== ZNF438 – Zinc finger protein 438, Homo sapiens ==

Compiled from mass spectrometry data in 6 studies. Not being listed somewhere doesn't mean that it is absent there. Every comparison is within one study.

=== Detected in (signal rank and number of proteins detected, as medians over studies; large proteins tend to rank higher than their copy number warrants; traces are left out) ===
* T-ALL cells — rank 2000 of 7500 (1 study)
* pancreatic neuroendocrine neoplasm — rank 3000 of 7000 (1 study)

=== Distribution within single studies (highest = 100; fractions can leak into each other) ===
* HPB-ALL cells 100, MOLT-17 cells 80, COG-LL-355h cells 72, BE-13 cells 69, down to COG-LL-319h cells 33

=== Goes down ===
* classical Hodgkin lymphoma cells vs small lymphocytic lymphoma cells, in laser-microdissected cells from FFPE lymph node tissue of a patient with composite lymphoma: 2.6× (n=4, technical repeats)

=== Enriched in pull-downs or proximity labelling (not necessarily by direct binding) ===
* TurboID-TRIM52 pull-down vs TurboID-EGFP pull-down, both untreated, in streptavidin pull-downs of biotinylated proteins from human RKO cells expressing TurboID-TRIM52 vs streptavidin pull-downs of biotinylated proteins from human RKO cells expressing TurboID-EGFP: 17× (n=3)
* TurboID-TRIM52 pull-down vs TurboID-EGFP pull-down, both with epoxomicin, in streptavidin pull-downs of biotinylated proteins from human RKO cells expressing TurboID-TRIM52 vs streptavidin pull-downs of biotinylated proteins from human RKO cells expressing TurboID-EGFP: 11× (n=3)

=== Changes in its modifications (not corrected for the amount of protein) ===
* S377 phosphorylation (Q7Z4V0): okadaic acid vs untreated, in human retinal pigment epithelial cells: 2.6× higher (n=3)